Title: CD630_29630 – L,D-TPase catalytic domain-containing protein in Clostridioides difficile [Q184F4]

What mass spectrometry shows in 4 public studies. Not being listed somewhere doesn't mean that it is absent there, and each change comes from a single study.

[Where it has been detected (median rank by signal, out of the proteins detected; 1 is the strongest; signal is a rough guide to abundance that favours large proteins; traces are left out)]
- cultured cells (Clostridioides difficile with Agathobacter rectalis)  #580 of 1700 (1 study)
- cultured cells  #670 of 1600 (3 studies, 550 to 720)

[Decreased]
- spores vs vegetative cells, in spores of Clostridioides difficile 630 vs vegetative cells of Clostridioides difficile 630 grown in culture: 3.4x (n=3)